**Rattus norvegicus Fxr2 (FMR1 autosomal homolog 2)**

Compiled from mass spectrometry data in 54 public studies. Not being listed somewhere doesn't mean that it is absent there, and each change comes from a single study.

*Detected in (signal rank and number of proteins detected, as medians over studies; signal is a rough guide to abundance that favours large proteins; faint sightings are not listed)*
  INS-1 cells | #570 of 5000 (1 study)
  INS-1E cells | #680 of 6300 (2 studies, 620 to 740)
  primitive heart tube | #870 of 7100 (1 study)
  bone marrow mesenchymal stromal cells | #960 of 7300 (1 study)
  heart primordium | #1300 of 7200 (1 study)
  R28 cells | #980 of 4200 (1 study)
  atrial cardiomyocytes | #1200 of 4400 (1 study)
  PC12 cells | #1100 of 3700 (2 studies, 880 to 1400)
  testis | #1500 of 5600 (1 study)
  neurointermediate lobe of pituitary | #1700 of 7400 (2 studies, 1500 to 1900)
  NR8383 cells | #1600 of 6000 (1 study)
  cultured neuronal cells | #1800 of 6300 (1 study)
  heart | #1700 of 4600 (5 studies, 1400 to 2300)
  visual cortex | #1100 of 1900 (1 study)
  cardiomyocytes | #1700 of 4200 (2 studies, 1400 to 2000)
  spinal cord | #2200 of 6700 (2 studies, 210 to 4200)
  heart left ventricle | #1700 of 3600 (2 studies, 1100 to 2300)
  trigeminal ganglion | #2000 of 4800 (1 study)
  medial prefrontal cortex | #1900 of 4500 (1 study)
  cardiac fibroblasts | #1600 of 2800 (1 study)
  lung | #2600 of 7600 (2 studies, 2500 to 2800)
  medial amygdala | #2100 of 4500 (1 study)
  hippocampus | #2100 of 4800 (7 studies, 1500 to 3300)
  RCS cells | #1800 of 3400 (1 study)
  cortical neurons | #2100 of 4700 (1 study)
  astrocytes | #1900 of 3700 (1 study)
  glomerulus | #2500 of 6200 (1 study)
  kidney | #2800 of 7300 (3 studies, 1200 to 3200)
  ovary | #1600 of 2300 (1 study)
  kidney tubules | #2700 of 5900 (1 study)
  right atrium | #2700 of 5700 (1 study)
  left atrium | #2600 of 5600 (1 study)
  frontal cortex | #2500 of 4800 (1 study)
  left ventricle | #2700 of 5400 (1 study)
  nucleus accumbens | #2900 of 5900 (2 studies, 2200 to 3600)
  right ventricle | #2800 of 5300 (1 study)
  skeletal muscle | #2300 of 3400 (1 study)
  liver | #2600 of 4300 (4 studies, 1500 to 3000)
  thymus | #2500 of 3800 (1 study)
  cerebellum molecular layer | #2900 of 5100 (1 study)
  spermatids | #2900 of 4200 (1 study)
  cerebellar white matter | #3300 of 4900 (1 study)

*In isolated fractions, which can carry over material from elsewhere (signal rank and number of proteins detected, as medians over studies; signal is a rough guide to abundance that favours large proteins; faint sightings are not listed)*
  INS-1E cells, nucleus | #370 of 9300 (1 study)
  INS-1E cells, membranes | #610 of 9300 (1 study)
  L6 myoblasts, membranes | #890 of 6200 (1 study)
  INS-1E cells, cytoplasm | #1600 of 6800 (1 study)

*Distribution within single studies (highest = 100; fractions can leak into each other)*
  testis 100, skeletal muscle 43, lung 37, kidney 37
  fractions of INS-1E cells: nucleus 100, membranes 30, whole 27, cytoplasm 11

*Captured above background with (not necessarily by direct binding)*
  catalytically inactive Tent5a M1 pull-down vs uninduced control pull-down — anti-HA pull-downs from rat INS-1E cells — 4.5x (n=4)

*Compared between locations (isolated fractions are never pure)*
  cardiac fibroblasts vs cardiomyocytes — Rattus norvegicus — 1.6x higher (n=3)
  cytoplasm vs total lysate — Rattus norvegicus INS-1E cells — 3.1x lower (n=3)
  nucleus vs total lysate — Rattus norvegicus INS-1E cells — 3.5x higher (n=3)
  testis vs kidney — Rattus norvegicus — 2.7x higher (n=4)

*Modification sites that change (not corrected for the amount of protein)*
  S416 phosphorylation (B1H2A6): hyperosmotic stress vs untreated — differentiated rat L6 myotubes — 2.4x higher (n=3)
  S622 and/or S624 phosphorylation (B1H2A6): hyperosmotic stress vs untreated — differentiated rat L6 myotubes — 4.5x lower (n=3)
  S636 phosphorylation (B1H2A6): thapsigargin vs untreated — differentiated rat L6 myotubes — 2.5x higher (n=4)
  T412 phosphorylation (B1H2A6): DNP vs untreated — differentiated rat L6 myotubes — 2.6x lower (n=4)
  T412 phosphorylation (B1H2A6): hyperosmotic stress vs untreated — differentiated rat L6 myotubes — 3.5x higher (n=3)
  T413 phosphorylation (B1H2A6): hyperosmotic stress vs untreated — differentiated rat L6 myotubes — 3.2x higher (n=3)